Cytokine receptor-like factor 2 (CRLF2) in Homo sapiens

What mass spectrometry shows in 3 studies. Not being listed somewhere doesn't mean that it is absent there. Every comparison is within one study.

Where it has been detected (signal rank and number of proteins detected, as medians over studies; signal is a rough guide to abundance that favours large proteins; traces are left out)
monocyte-derived mature dendritic cells  #2400 of 3800 (1 study)
monocyte-derived mature dendritic cells (Homo sapiens with Human alphaherpesvirus 2)  #2600 of 3900 (1 study)
mature monocyte-derived dendritic cells (Homo sapiens with human herpesvirus 2)  #2700 of 3800 (1 study)

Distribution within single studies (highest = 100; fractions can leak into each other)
MHH-CALL-4 cells 100, P12-ICHIKAWA cells 11, DND-41 cells 11, LC4-1 cells 9, down to 697 cells 4

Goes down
H1N1 (MOI 5, 48 h) vs mock infection, in human iPSC-derived (KOLF2.1J) neurons differentiated for 21 days: 2.1-fold (n=3)